Title: LOC100191663 RRM domain-containing protein in Zea mays

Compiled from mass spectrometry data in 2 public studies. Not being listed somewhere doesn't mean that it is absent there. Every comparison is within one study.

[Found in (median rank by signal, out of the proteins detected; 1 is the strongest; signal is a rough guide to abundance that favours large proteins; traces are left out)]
root: no. 1400 of 5200 (1 study)

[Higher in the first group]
leaves of popcorn maize seedlings of the osmotic-tolerant inbred line 1824-2 | PEG osmotic stress vs control in tolerant line | 3.2-fold (n=3)
leaves of popcorn maize seedlings of the osmotic-sensitive inbred line 1877-3 | PEG osmotic stress vs control in sensitive line | 3.2-fold (n=3)